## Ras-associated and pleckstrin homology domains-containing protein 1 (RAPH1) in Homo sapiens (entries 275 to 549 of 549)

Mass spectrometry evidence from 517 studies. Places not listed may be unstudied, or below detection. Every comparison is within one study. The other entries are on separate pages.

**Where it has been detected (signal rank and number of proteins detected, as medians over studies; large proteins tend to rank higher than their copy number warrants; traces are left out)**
SK-N-BE(2) cells (Homo sapiens with Human alphaherpesvirus 3) — #3700 of 5600 (1 study)
pancreas — #3900 of 6200 (1 study)
SW480 cells — #4400 of 7900 (5 studies, 2500 to 4500)
right atrium — #3500 of 5200 (1 study)
low-grade serous ovarian carcinoma cell lines — #3600 of 5500 (1 study)
sperm — #4100 of 6800 (2 studies, 2500 to 5600)
iPSC-derived dopaminergic neurons — #4700 of 8800 (1 study)
kidney cortex — #3900 of 6200 (1 study)
HEK293 cells — #4200 of 7200 (14 studies, middle half 3800 to 5000)
temporal cortex — #3700 of 5300 (1 study)
SK-N-BE(2) cells — #3800 of 5600 (1 study)
colon organoids — #4400 of 7400 (1 study)
LPS141 cells — #4100 of 6600 (1 study)
left atrium — #3700 of 5300 (1 study)
medulloblastoma — #4500 of 7700 (2 studies, 4200 to 4700)
KM12L4a cells — #3800 of 5600 (1 study)
BLM cells — #4500 of 7700 (1 study)
Hep3B2.1-7 cells — #4100 of 6600 (1 study)
MelJuSo cells — #4200 of 6700 (1 study)
RKO cells — #4400 of 7000 (1 study)
MCF7 and T47D cells — #4500 of 7400 (1 study)
liver metastasis — #4400 of 7000 (1 study)
PC-3 cells — #4800 of 8300 (2 studies, 4500 to 5000)
testis — #4000 of 5700 (1 study)
KM12C cells — #4300 of 6800 (1 study)
medulloblastoma tumor — #4800 of 8300 (1 study)
enteroids — #4200 of 6300 (1 study)
SK-MEL-147 cells — #4700 of 8000 (1 study)
HaCaT cells (Homo sapiens with Human alphaherpesvirus 1) — #4300 of 6600 (1 study)
jejunal enterocytes — #4200 of 6200 (1 study)
left ventricle — #4400 of 6700 (2 studies, 3800 to 5000)
trophectoderm-like cells — #5000 of 8600 (1 study)
organotypic epidermis — #4400 of 6700 (1 study)
OECM-1 cells — #4400 of 6700 (1 study)
kidney — #4300 of 6400 (1 study)
SW620 cells — #4700 of 7300 (2 studies, 4600 to 4800)
VL-17A cells — #4300 of 6100 (1 study)
EBC-1 cells — #4600 of 7100 (1 study)
HMC3 cells — #5000 of 8100 (2 studies, 4600 to 5400)
HepG2 cells — #4900 of 7800 (9 studies, middle half 4500 to 5100)
HT-29 cells — #5100 of 8300 (4 studies, 4500 to 5500)
HaCaT cells — #5000 of 8100 (2 studies, 4500 to 5500)
WM239A cells — #4700 of 7200 (1 study)
gastric cancer cell lines — #4900 of 7500 (1 study)
T47D cells — #4700 of 6900 (1 study)
LNCaP AI cells — #4700 of 6700 (1 study)
ovarian tumor — #5600 of 8900 (1 study)
BE(2)-C cells — #5200 of 7400 (1 study)
leukemic stem/progenitor cells — #5300 of 7800 (1 study)
head and neck squamous cell carcinoma tumor — #5900 of 9200 (1 study)
NCI-H1975 cells — #5500 of 7900 (1 study)
mammary xenograft tumor (Homo sapiens with Mus musculus) — #5700 of 8100 (1 study)
HEK293 Flp-In cells — #5800 of 8400 (1 study)
lymphoma cell lines — #6300 of 9100 (1 study)
Merkel cell carcinoma xenograft tumor (Homo sapiens with Mus musculus) — #7300 of 11000 (1 study)

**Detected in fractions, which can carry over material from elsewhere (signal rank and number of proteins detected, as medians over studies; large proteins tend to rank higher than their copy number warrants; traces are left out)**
hippocampus, RIPA buffer extract — #36 of 4200 (1 study)
hippocampus, lysis buffer extract — #250 of 4300 (1 study)
T47D cells, mitochondria — #350 of 2100 (1 study)
MDA-MB-231 cells, mitochondria — #480 of 2100 (1 study)
angular gyrus, sarkosyl-insoluble fraction — #1100 of 7500 (1 study)
fibroblasts, organelles (Homo sapiens with Murine respirovirus) — #1200 of 6700 (1 study)
foreskin fibroblasts, cytoplasm — #1200 of 5900 (1 study)
fibroblasts, organelles — #1300 of 6700 (1 study)
iPSC-derived astrocytes, extracellular vesicles — #1000 of 3600 (1 study)
fibroblasts, nucleus (Homo sapiens with Murine respirovirus) — #1500 of 6600 (1 study)
fibroblasts, nucleus — #1500 of 6600 (1 study)
fibroblasts, cytosol (Homo sapiens with Murine respirovirus) — #1600 of 5900 (1 study)
fibroblasts, cytosol — #1700 of 6100 (1 study)

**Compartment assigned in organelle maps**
plasma membrane — fibroblasts, HEK293 cells, iNeurons
cytosol — SGBS adipocytes, SGBS preadipocytes

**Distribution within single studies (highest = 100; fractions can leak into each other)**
pleura cancer cell lines 100, thyroid cancer cells 74, central nervous system cancer cell lines 73, breast cancer cell lines 52, down to haematopoietic and lymphoid cancer cell lines 19
foreskin fibroblasts 100, induced pluripotent stem cells 68, embryoid bodies 54
induced pluripotent stem cells 100, RKO cells 60, HT-29 cells 55
RPMI-7951 cells 100, G-361 cells 60, SH-4 cells 49, A375 cells 48, down to SK-MEL-3 cells 37
ALL-SIL cells 100, HPB-ALL cells 79, MOLT-4 cells 33, PEER cells 32, down to MOLT-13 cells 7
HUVEC 100, iPSC-derived endothelial cells 90, induced pluripotent stem cells 15
RPE1 cells 100, U2OS cells 30, HEK293T cells 15, HCT116 cells 11
SNU-387 cells 100, Huh7 cells 14, HuH-6 cells 12, PH5CH hepatocytes 11, down to SNU-182 cells 7
MIA PaCa-2 cells 100, SW1990 cells 81, HPAC cells 40, Panc 10.05 cells 23, down to PANC-1 cells 16
SNU-387 cells 100, PH5CH-LTm cells 22, Huh7 cells 14, Huh-6 cells 12, down to SNU-182 cells 7
NCI-H1437 cells culture medium 100, NCI-H1975 cells culture medium 45, NCI-H23 cells culture medium 41
ES-2 cells 100, SK-OV-3 cells 86, CaOV3 cells 79, IGROV1 cells 37, down to A2780 cells 21

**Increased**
human A375 melanoma cells | CR-1-31-B (10 nM, 36 h) vs DMSO | 2.6-fold (n=4)
BRAF-inhibitor-resistant human A375R melanoma cells selected with PLX4032 | CR-1-31-B (10 nM, 36 h) vs DMSO | 1.7-fold (n=4)
human BT-549 breast cancer cells vs human MCF-10A breast epithelial cells | BT-549 triple-negative breast cancer cells vs non-tumorigenic MCF-10A cells | 1.6-fold (n=9)
10-week cortical organoids differentiated from human induced pluripotent stem cells vs human induced pluripotent stem cells (UCLiOO017-A-1 line) | cortical organoids (IDMA medium) vs undifferentiated iPSCs | 15-fold (n=3)
10-week cortical organoids differentiated from human induced pluripotent stem cells vs human induced pluripotent stem cells (UCLiOO017-A-1 line) | cortical organoids (BrainPhys medium) vs undifferentiated iPSCs | 2.7-fold (n=3)
human CRL-1620 brain cancer cells | Plasmax vs DMEM culture medium | quantified only in Plasmax (n=3)
human CRL-1620 brain cancer cells | Plasmax vs EMEM culture medium | quantified only in Plasmax (n=3)
human neural stem cells differentiated in culture for 14 days vs human neural stem cells in culture | 14 days of differentiation (PBS) vs undifferentiated | 1.5-fold (n=3)
human HT-1080 cells | NCGC-6782 (1 µM, 24 h) vs DMSO | 1.5-fold (n=4)
human hTERT RPE-1 retinal pigment epithelial cells | ionizing radiation-induced senescence vs proliferating cells | 2-fold (n=4)
human hiPSC-derived Ngn2-induced neurons vs human hiPSCs | Ngn2-induced neurons (18 days) vs hiPSCs | 8.9-fold (n=2)
H9 human embryonic stem cells differentiating into induced neurons by NGN2 induction | day 4 vs day 0 of neuronal differentiation | 1.7-fold (n=2)
H9 human embryonic stem cells differentiating into induced neurons by NGN2 induction | day 6 vs day 0 of neuronal differentiation | 2.2-fold (n=2)
H9 human embryonic stem cells differentiating into induced neurons by NGN2 induction | day 8 vs day 0 of neuronal differentiation | 2-fold (n=2)
H9 human embryonic stem cells differentiating into induced neurons by NGN2 induction | day 10 vs day 0 of neuronal differentiation | 2.5-fold (n=2)
H9 human embryonic stem cells differentiating into induced neurons by NGN2 induction | day 12 vs day 0 of neuronal differentiation | 2.4-fold (n=2)
human iPSC-derived NGN2-induced glial-free excitatory neurons (igNeurons) differentiated from iPSCs | 9 days of differentiation vs undifferentiated iPSCs | 4.6-fold (n=3)
human iPSC-derived NGN2-induced glial-free excitatory neurons (igNeurons) differentiated from iPSCs | day 15 vs day 9 of differentiation | 1.6-fold (n=3)
human iPSC-derived NGN2-induced glial-free excitatory neurons (igNeurons) differentiated from iPSCs | day 40 neurons vs undifferentiated iPSCs | 7.8-fold (n=3)
human iPSC-derived cells carrying doxycycline-inducible NGN2, cultured feeder-free | day 7 of neuronal induction vs undifferentiated iPSCs | 3.1-fold (n=3)
human iPSC-derived cells carrying doxycycline-inducible NGN2, cultured feeder-free | day 14 of neuronal induction vs undifferentiated iPSCs | 3.7-fold (n=3)
human iPSC-derived cardiomyocytes | day 60 vs day 5 of maturation, cTnC D65A mutant | 7.9-fold (n=3)
human iPSC-derived endothelial cells vs human induced pluripotent stem cells | iPSC-derived endothelial cells (day 21) vs undifferentiated iPSCs | 5.8-fold (n=3)
human induced pluripotent stem cells differentiated into keratinocytes in culture | day 17 of differentiation vs day 0 | 1.5-fold (n=5)
human KOLF2.1J iPSCs differentiated into neurons in culture | day 3 of neuronal differentiation vs undifferentiated iPSCs | 1.7-fold (n=5)
human KOLF2.1J iPSCs differentiated into neurons in culture | day 7 of neuronal differentiation vs undifferentiated iPSCs | 4.6-fold (n=5)
human KOLF2.1J iPSCs differentiated into neurons in culture | day 10 of neuronal differentiation vs undifferentiated iPSCs | 13-fold (n=5)
human KOLF2.1J iPSCs differentiated into neurons in culture | day 14 of neuronal differentiation vs undifferentiated iPSCs | 19-fold (n=5); this study has 2 more such comparisons
human K029A melanoma cells | chronic BRAF-inhibitor resistant vs parental, both DMSO-treated | 1.6-fold (n=3)
human LNCaP cells | compound T (48 h) vs DMSO | 1.9-fold (n=3)
human LUHMES cells differentiated towards neurons in culture | day 15 of differentiation vs day 0, wild type | quantified only in WT day 15 (n=3)
human MCF10A cells | TGF-β1 (10 days) vs untreated | 1.5-fold (n=2)
human MCF7 breast cancer cells | long-term estrogen-deprived (LTED) vs parental, both serum-starved and unstimulated | 2.6-fold (n=3)
human MCF7 breast cancer cells | long-term estrogen-deprived (LTED) cells in their own estrogen-free medium vs parental cells in normal medium | 3.4-fold (n=3)
human MCF7 breast cancer cells | long-term estrogen deprivation vs parental regular medium | 4.1-fold (n=3)
human MDA-MB-231 breast cancer cells | palbociclib (7 days) vs DMSO, serum-free medium for the last 24 h | 1.3-fold (n=3)
human MDA-MB-231 breast cancer cells | Melbourne Medium vs conventional DMEM, both in 2D culture | 1.5-fold (n=4)
human MDA-MB-231 breast cancer cells vs human MCF-10A breast epithelial cells | MDA-MB-231 triple-negative breast cancer cells vs non-tumorigenic MCF-10A cells | 4.8-fold (n=9)
human MO3.13 oligodendroglial cell line | PMA (96 h) vs untreated | 2.1-fold (n=3)
human MO3.13 oligodendroglial cell line | PMA vs untreated | 2.1-fold (n=3)
primary human myotubes differentiated in culture from skeletal muscle myoblasts in serum-free medium | day 10 vs day 1 of differentiation, with IGF1 | 1.5-fold (n=4)
human PC3 cells | compound T (48 h) vs DMSO | 2-fold (n=3)
human RD embryonal rhabdomyosarcoma cells | STAU1 knockdown vs control | 2.6-fold (n=3)
human RPE1 cells arrested in G1 with palbociclib | enlarged cells vs contact-inhibited cells, both in palbociclib for 6 days | 1.6-fold (n=3)
human SH-SY5Y neuroblastoma cells | differentiated vs undifferentiated, wild type | 2.3-fold (n=3)
human SUM159 breast cancer cells | MZ1-resistant vs parental | 2-fold (n=4)

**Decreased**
adrenal gland tissue from children | adrenocortical tumour vs normal adrenal tissue | 2.4-fold (n=32)
primary human brain astrocytes cultured from healthy cortical tissue | HIV-1 and SARS-CoV-2 co-infection vs mock | 1.4-fold (n=3)
primary B cells isolated from human peripheral blood and cultured | EBV infection (2 days) vs uninfected | 1.9-fold (n=3)
primary B cells isolated from human peripheral blood and cultured | EBV infection (4 days) vs uninfected | 2.5-fold (n=3)
primary B cells isolated from human peripheral blood and cultured | EBV infection (7 days) vs uninfected | 2.4-fold (n=3)
primary B cells isolated from human peripheral blood and cultured | EBV infection (14 days) vs uninfected | 2.6-fold (n=3)
primary B cells isolated from human peripheral blood and cultured | EBV infection (28 days) vs uninfected | 2.3-fold (n=3)
human bone marrow-derived mesenchymal stromal cells expanded in culture | adipogenic differentiation (14 days) vs undifferentiated | 8.1-fold (n=5)
adipocytes differentiated in culture from stromal vascular fraction cells of human subcutaneous adipose tissue | rosiglitazone vs solvent control | 2.7-fold (n=7)
human HEK293T cells | chronic heat stress 39 °C for 1 day vs 37 °C, wild type | 1.7-fold (n=3)
human HEK293T cells | chronic heat stress 39 °C for 4 days vs 37 °C, wild type | 1.7-fold (n=3)
human HEK293T cells | NDUFB10 knockout vs wild type | quantified only in wild type (n=3)
human HEK293T cells | MG132 vs DMSO in cysteine-free medium | 1.6-fold (n=4)
human HMC3 microglial cells | Torin2 (24 h) vs DMSO | 1.8-fold (n=3)
human induced pluripotent stem cells 201B7 vs human dermal fibroblasts HDF1388 in culture | iPSC 201B7 vs parental dermal fibroblasts | 11-fold (n=3)
small extracellular vesicles from the supernatant of human iPSC-derived astrocytes | JC polyomavirus infection (day 21) vs mock infection | 2.3-fold (n=4)
immortalized human KM155C25 skeletal muscle satellite cells | differentiation day 2 (48 h) vs proliferating myoblasts (day -1) | 1.3-fold (n=3)
immortalized human KM155C25 skeletal muscle satellite cells | differentiation day 3 (72 h) vs proliferating myoblasts (day -1) | 1.4-fold (n=3)
formalin-fixed paraffin-embedded liver tissue from patients with hepatocellular carcinoma | lymphocyte-rich hepatocellular carcinoma vs adjacent normal tissue | 1.6-fold (n=13)
early-stage non-small cell lung cancer tumours | squamous cell carcinoma vs adenocarcinoma | 1.3-fold (n=32)
early-stage non-small cell lung cancer tumours | large cell neuroendocrine carcinoma vs adenocarcinoma | 1.4-fold (n=10)
primary non-small cell lung tumours from patients | squamous cell carcinoma vs adenocarcinoma | 1.8-fold (n=24)
human MDA-MB-231 triple-negative breast cancer cells | cisplatin-resistant vs cisplatin-sensitive | 1.7-fold (n=3)
human mesenchymal stem cells during induced adipogenic differentiation | day 2 vs day 0 of adipogenic induction, no inhibitor | 1.7-fold (n=3)
in vitro polarized macrophages derived from blood monocytes of healthy donors | M1 polarization (LPS + IFN-gamma) vs M2 polarization (IL-4 + IL-13) | 16-fold (n=3)
pancreatic cells differentiated in vitro from human embryonic stem cell line HUES8 | day 59 duct-like organoids vs day 13 pancreatic progenitors | 1.4-fold (n=3)
human PaTu-8902 pancreatic cancer cells | 5 uM brequinar (24 h) vs DMSO | 1.4-fold (n=3)
human ReNcell neural stem cells differentiated into neurons | day 8 vs day 0 of neuronal induction, 2D culture | 1.3-fold (n=2)
human ReNcell neural stem cells differentiated into neurons | day 18 vs day 0 of neuronal induction, 2D culture | 1.5-fold (n=2)
human ReNcell neural stem cells differentiated into neurons | day 8 vs day 0 of neuronal induction, 3D culture | 1.5-fold (n=2)
human ReNcell neural stem cells differentiated into neurons | day 18 vs day 0 of neuronal induction, 3D culture | 1.6-fold (n=2)
in vitro differentiated human SGBS adipocytes | rosiglitazone vs DMSO (8 days) | 1.6-fold (n=3)
laser-microdissected grey matter of temporal cortex from human post-mortem brain | semantic dementia vs non-demented controls | 1.7-fold (n=22)
human UM-Chor1 chordoma cells expressing Cas9 | TBXT-inhibiting DARPin D4 vs control DARPin E3_5, both with non-targeting sgRNA | 1.7-fold (n=3)

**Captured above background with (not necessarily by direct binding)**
streptavidin pull-downs from human 16HBE bronchial epithelial cells | CAR-BirA BioID vs control construct | quantified only in CAR-BirA (n=4)
streptavidin pull-downs from human HEK293T cells transiently expressing BirA* fusion proteins | BirA*-LSD1 pull-down vs BirA*-NLS | 2.6-fold (n=3)
streptavidin pull-downs from human HEK293T cells transiently expressing BirA* fusion proteins | HDAC1-BirA* pull-down vs BirA*-NLS | 3.2-fold (n=3)
streptavidin pull-downs from human HEK293T cells transiently expressing BirA* fusion proteins | BirA*-CoREST1 pull-down vs BirA*-NLS | 2.2-fold (n=3)
BioID1 streptavidin pull-downs from human HEK293T cells | BioID1-LRRK2 pull-down vs BioID1 tag alone | 2.9-fold (n=8)
streptavidin BioID pull-downs from human LX-2 hepatic stellate cells | BirA-YAP pull-down vs BirA empty | 2.1-fold (n=3)
avidin pull-downs of biotinylated proteins from human MDA-MB-231 breast cancer cells stably expressing BirA* fusions, grown on gelatin with biotin | Tks5-BirA* pull-down vs BirA* alone pull-down | 2.9-fold (n=2)

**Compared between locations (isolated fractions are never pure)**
Homo sapiens A549 cells | late vs early endosomes, infected without amphotericin B | 2.3-fold lower (n=3)
Homo sapiens | fibroblasts vs iPSCs | 1.5-fold higher (n=3)
Homo sapiens | foreskin fibroblasts vs H9 embryonic stem cells | 1.5-fold higher (n=3)
Homo sapiens | foreskin fibroblasts vs HS980 embryonic stem cells | 1.7-fold higher (n=3)
Homo sapiens foreskin fibroblasts | nuclear vs cytoplasmic fraction, mock-infected | 6.4-fold lower (n=3)
Homo sapiens | hepatic stellate cells vs hepatocytes | 3.8-fold higher (n=3)
Homo sapiens | HT-29 cells vs iPSCs | 1.8-fold lower (n=3)
Homo sapiens | HUVECs vs iPSCs | 6.4-fold higher (n=3)
human neural stem cells | nucleus vs whole cell input | 1.7-fold lower (n=4)
human neural stem cells | nucleus vs cytosol | 1.9-fold lower (n=4)
Homo sapiens | ductal organoids vs exocrine tissue | 3.9-fold higher (n=2)
Homo sapiens | islets vs exocrine tissue, non-pregnant | 2-fold higher (n=6)
Homo sapiens | RKO cells vs iPSCs | 1.7-fold lower (n=3)
Homo sapiens skeletal muscle | type II vs type I fibers, before training | 1.7-fold higher (n=12)
Homo sapiens | fibroblast-like synoviocytes vs mesenchymal stromal cells | 2.6-fold lower (n=5)

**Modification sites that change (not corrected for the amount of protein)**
K250 acetylation (Q70E73): human JJN3 multiple myeloma cells | KANSL2 knockout vs wild type | 1.4-fold higher (n=4)
S1012 phosphorylation (Q70E73): human NCI-H358 lung cancer cells | MRTX1257 (24 h) vs DMSO | 1.7-fold lower (n=4)
S1012 phosphorylation (Q70E73): human HaCaT cells | 10% serum (10 min) vs untreated | 64-fold lower (n=4)
S1012 phosphorylation (Q70E73): human MIA PaCa-2 pancreatic cancer cells | MRTX1257 (24 h) vs DMSO | 2.3-fold lower (n=4)
S1012 phosphorylation (Q70E73): human PANC-1 pancreatic carcinoma cells | vvDD-IL2 vaccinia virus infection vs mock | 1.5-fold lower (n=4)
S1012 phosphorylation (Q70E73): human pancreatic ductal adenocarcinoma cells | copanlisib (24 h) vs vehicle control (24 h) | 1.6-fold lower (n=3)
S1012 phosphorylation (Q70E73): human pancreatic ductal adenocarcinoma cells | copanlisib plus subasumstat (24 h) vs vehicle control (24 h) | 1.6-fold lower (n=3)
S1012 phosphorylation (Q70E73): human SW837 colorectal cancer cells | MRTX1257 (24 h) vs DMSO | 1.4-fold lower (n=4)
S1012 phosphorylation (Q70E73): human SW837 colorectal cancer cells | MRTX1257 (72 h) vs DMSO | 1.5-fold lower (n=4)
S1033 phosphorylation (Q70E73): human ML-1 cells | 10% serum (10 min) vs untreated | 6-fold lower (n=4)
S1047 phosphorylation (Q70E73): human cardiac myocytes (HCM) in culture | 10% serum (10 min) vs untreated | 4.2-fold higher (n=4)
S1047 phosphorylation (Q70E73): human ML-1 cells | 10% serum (10 min) vs untreated | 19-fold higher (n=4)
S1054 phosphorylation (Q70E73): human retinal pigment epithelial cells | okadaic acid vs untreated | 3.9-fold higher (n=3)
S1154 phosphorylation (Q70E73): human NCI-H358 lung cancer cells | MRTX1257 (24 h) vs DMSO | 1.3-fold lower (n=4)
S1154 phosphorylation (Q70E73): human RPE-1 retinal pigment epithelial cells | DYRK1A(WT)-SFB overexpression vs parental | 1.3-fold higher (n=4)
S1154 phosphorylation (Q70E73): differentiated human SGBS adipocytes at day 12 | 2 µM rosiglitazone vs solvent control | 4.1-fold higher (n=4)
S1183 phosphorylation (Q70E73): human retinal pigment epithelial cells | USP7 inhibitor (4 h) vs untreated | 1.8-fold higher (n=2)
S1183 phosphorylation (Q70E73): human pluripotent stem cells differentiating into cerebral organoids | 4 days vs 0 min of differentiation | 2-fold higher (n=4)
S1183 phosphorylation (Q70E73): human pluripotent stem cells differentiating into cerebral organoids | 8 days vs 0 min of differentiation | 3.2-fold higher (n=4)
S1183 phosphorylation (Q70E73): human SW837 colorectal cancer cells | MRTX1257 (72 h) vs DMSO | 1.6-fold lower (n=4)
S1189 phosphorylation (Q70E73): human cardiac myocytes (HCM) in culture | 10% serum (10 min) vs untreated | 7-fold higher (n=4)
S1189 phosphorylation (Q70E73): human ML-1 cells | 10% serum (10 min) vs untreated | 1.5-fold higher (n=4)
S137 phosphorylation (Q70E73): human RPE1 epithelial cells | DYRK1B-SFB overexpression (doxycycline, 36 h) vs DYRK1B control line | 1.5-fold higher (n=2)
S139 phosphorylation (Q70E73): human NCI-H358 lung cancer cells | MRTX1257 (24 h) vs DMSO | 1.4-fold lower (n=4)
S17 phosphorylation (Q70E73): human foreskin fibroblast HFF-1 cells | monkeypox virus infection (24 h) vs mock | 2.8-fold lower (n=5)
S5 phosphorylation (Q70E73): human foreskin fibroblast HFF-1 cells | monkeypox virus infection (24 h) vs mock | 2.6-fold lower (n=5)
S5 and/or S17 phosphorylation (Q70E73): human HMEC-1 microvascular endothelial cells | cardiac progenitor cell EVs (30 min) vs PBS | 2-fold lower (n=3)
S5 and/or S17 phosphorylation (Q70E73): human PANC-1 pancreatic carcinoma cells | vvDD-IL2 vaccinia virus infection vs mock | 1.3-fold lower (n=4)
S5 and/or S17 phosphorylation (Q70E73): human retinal pigment epithelial cells | okadaic acid vs untreated | 1.4-fold lower (n=3)
S5 and/or S17 phosphorylation (Q70E73): differentiated human SGBS adipocytes at day 12 | 2 µM rosiglitazone vs solvent control | 2-fold lower (n=4)
S5 and/or S17 phosphorylation (Q70E73): orthotopic xenograft tumours of human HPAF-II pancreatic cancer cells in NSG mice | ETC-159 (56 h) vs vehicle | 1.7-fold higher (n=5)
S536 phosphorylation (Q70E73): human ML-1 cells | 10% serum (10 min) vs untreated | 36-fold higher (n=4)
S571 phosphorylation (Q70E73): human HaCaT cells | 10% serum (10 min) vs untreated | 2.2-fold higher (n=4)
S571 phosphorylation (Q70E73): human ML-1 cells | 10% serum (10 min) vs untreated | 1.5-fold higher (n=4)
S571 phosphorylation (Q70E73): human PANC-1 pancreatic carcinoma cells | vvDD-IL2 vaccinia virus infection vs mock | 1.9-fold higher (n=4)
S571 phosphorylation (Q70E73): human retinal pigment epithelial cells | okadaic acid vs untreated | 9.4-fold higher (n=3)
S571 phosphorylation (Q70E73): human RPE-1 retinal pigment epithelial cells | DYRK1A(WT)-SFB overexpression vs parental | 1.7-fold higher (n=4)
S597 phosphorylation (Q70E73): human ML-1 cells | 10% serum (10 min) vs untreated | 150-fold lower (n=4)
S610 phosphorylation (Q70E73): human BT-474 cells | 10% serum (10 min) vs untreated | 2.3-fold higher (n=4)
S610 phosphorylation (Q70E73): human cardiac myocytes (HCM) in culture | 10% serum (10 min) vs untreated | 1.5-fold higher (n=4)
S610 phosphorylation (Q70E73): human DLD-1 cells | 10% serum (10 min) vs untreated | 2.6-fold higher (n=4)
S610 phosphorylation (Q70E73): human HaCaT cells | 10% serum (10 min) vs untreated | 3.7-fold higher (n=4)
S610 phosphorylation (Q70E73): human HepG2 cells | 10% serum (10 min) vs untreated | 2-fold higher (n=4)
S610 phosphorylation (Q70E73): human MDA-MB-231 breast cancer cells | 500 nM HSND80 (4 h) vs DMSO | 1.9-fold lower (n=4)
S610 phosphorylation (Q70E73): human ML-1 cells | 10% serum (10 min) vs untreated | 2-fold higher (n=4)
S610 phosphorylation (Q70E73): differentiated human SGBS adipocytes at day 12 | 2 µM rosiglitazone vs solvent control | 4.1-fold lower (n=4)
S827 phosphorylation (Q70E73): human ML-1 cells | 10% serum (10 min) vs untreated | 1.8-fold lower (n=4)
S845 phosphorylation (Q70E73): human BT-474 cells | 10% serum (10 min) vs untreated | 6.4-fold lower (n=4)
S845 phosphorylation (Q70E73): human cardiac myocytes (HCM) in culture | 10% serum (10 min) vs untreated | 2.3-fold lower (n=4)
S845 phosphorylation (Q70E73): human DLD-1 cells | 10% serum (10 min) vs untreated | 4-fold lower (n=4)
S845 phosphorylation (Q70E73): human HaCaT cells | 10% serum (10 min) vs untreated | 2.8-fold lower (n=4)
S845 phosphorylation (Q70E73): human ML-1 cells | 10% serum (10 min) vs untreated | 1.7-fold lower (n=4)
S845 phosphorylation (Q70E73): differentiated human SGBS adipocytes at day 12 vs human SGBS preadipocytes | differentiated adipocytes (solvent) vs preadipocytes | 3.5-fold higher (n=4)
S853 phosphorylation (Q70E73): human BT-474 cells | 10% serum (10 min) vs untreated | 4.4-fold higher (n=4)
S853 phosphorylation (Q70E73): human cardiac myocytes (HCM) in culture | 10% serum (10 min) vs untreated | 1.9-fold higher (n=4)
S853 phosphorylation (Q70E73): human DLD-1 cells | 10% serum (10 min) vs untreated | 25-fold higher (n=4)
S853 phosphorylation (Q70E73): human HepG2 cells | 10% serum (10 min) vs untreated | 3.9-fold higher (n=4)
S853 phosphorylation (Q70E73): human ML-1 cells | 10% serum (10 min) vs untreated | 3.7-fold higher (n=4)
S853 and/or S856 phosphorylation (Q70E73): human iPSC-derived alveolar epithelial type 2 cells carrying doxycycline-inducible KRAS G12D | doxycycline-induced KRAS G12D vs vehicle | 1.7-fold higher (n=4)
S853 and/or S856 phosphorylation (Q70E73): human OVCAR5 ovarian cancer cells | cisplatin for 24 h vs untreated, V5-CT45 cells | quantified only in CT45 cisplatin 24h (n=4)
S856 phosphorylation (Q70E73): human BT-474 cells | 10% serum (10 min) vs untreated | 2.9-fold higher (n=4)
S856 phosphorylation (Q70E73): human DLD-1 cells | 10% serum (10 min) vs untreated | 3.9-fold higher (n=4)
S856 phosphorylation (Q70E73): human ML-1 cells | 10% serum (10 min) vs untreated | 3.7-fold higher (n=4)
S856 phosphorylation (Q70E73): human RPE-1 retinal pigment epithelial cells | DYRK1A(WT)-SFB overexpression vs parental | 1.4-fold higher (n=4)
S856 phosphorylation (Q70E73): human WM239a melanoma cells stably expressing BRAF V600E | trametinib (1 µM, 2 h) vs DMSO | 7.7-fold lower (n=4)
S880 phosphorylation (Q70E73): human HaCaT cells | 10% serum (10 min) vs untreated | 2.1-fold higher (n=4)
S933 phosphorylation (Q70E73): human BT-474 cells | 10% serum (10 min) vs untreated | 4.3-fold higher (n=4)
S933 phosphorylation (Q70E73): human cardiac myocytes (HCM) in culture | 10% serum (10 min) vs untreated | 3-fold higher (n=4)
S933 phosphorylation (Q70E73): human HepG2 cells | 10% serum (10 min) vs untreated | 5.3-fold higher (n=4)
S933 phosphorylation (Q70E73): human ML-1 cells | 10% serum (10 min) vs untreated | 4.2-fold higher (n=4)
S955 phosphorylation (Q70E73): human PANC-1 pancreatic carcinoma cells | vvDD-IL2 vaccinia virus infection vs mock | 1.3-fold lower (n=4)
S965 phosphorylation (Q70E73): human PANC-1 pancreatic carcinoma cells | vvDD-IL2 vaccinia virus infection vs mock | 1.4-fold lower (n=4)
S980 phosphorylation (Q70E73): differentiated human SGBS adipocytes at day 12 | 2 µM rosiglitazone vs solvent control | quantified only in solvent (n=4)
S980 phosphorylation (Q70E73): differentiated human SGBS adipocytes at day 12 vs human SGBS preadipocytes | differentiated adipocytes (solvent) vs preadipocytes | quantified only in solvent (n=4)
S996 phosphorylation (Q70E73): human hepatocellular carcinoma cells, phosphopeptide-enriched | glucagon vs vehicle | quantified only in glucagon (n=4)
S996 phosphorylation (Q70E73): human ML-1 cells | 10% serum (10 min) vs untreated | 6.7-fold higher (n=4)
S996 phosphorylation (Q70E73): human OVCAR-8 ovarian cancer cells | brigatinib (2.5 µM, 24 h) vs untreated | 1.7-fold lower (n=3)
S996 phosphorylation (Q70E73): human retinal pigment epithelial cells | USP7 inhibitor (2 h) vs untreated | 1.9-fold higher (n=3)
S996 phosphorylation (Q70E73): human retinal pigment epithelial cells | USP7 inhibitor (4 h) vs untreated | 1.7-fold higher (n=2)
T1153 phosphorylation (Q70E73): human DLD-1 cells | 10% serum (10 min) vs untreated | 1.5-fold higher (n=4)
T1153 phosphorylation (Q70E73): human ML-1 cells | 10% serum (10 min) vs untreated | 19-fold higher (n=4)
T1153 phosphorylation (Q70E73): human SW-480 colorectal adenocarcinoma cells | LB-100 (4 µM, 12 h) vs untreated | 3-fold higher (n=4)
T1172 phosphorylation (Q70E73): human HaCaT cells | 10% serum (10 min) vs untreated | 1.7-fold higher (n=4)
T60 phosphorylation (Q70E73): human ML-1 cells | 10% serum (10 min) vs untreated | 5.9-fold higher (n=4)
T805 phosphorylation (Q70E73): human BT-474 cells | 10% serum (10 min) vs untreated | 5.5-fold higher (n=4)
T805 phosphorylation (Q70E73): human cardiac myocytes (HCM) in culture | 10% serum (10 min) vs untreated | 6.7-fold higher (n=4)
T805 phosphorylation (Q70E73): human HepG2 cells | 10% serum (10 min) vs untreated | 5-fold higher (n=4)
T805 phosphorylation (Q70E73): human ML-1 cells | 10% serum (10 min) vs untreated | 3.7-fold higher (n=4)
T874 phosphorylation (Q70E73): human cardiac myocytes (HCM) in culture | 10% serum (10 min) vs untreated | 3.8-fold higher (n=4)
T874 phosphorylation (Q70E73): human ML-1 cells | 10% serum (10 min) vs untreated | 7.2-fold higher (n=4)
Y823 phosphorylation (Q70E73): human cardiac myocytes (HCM) in culture | 10% serum (10 min) vs untreated | 3.1-fold lower (n=4)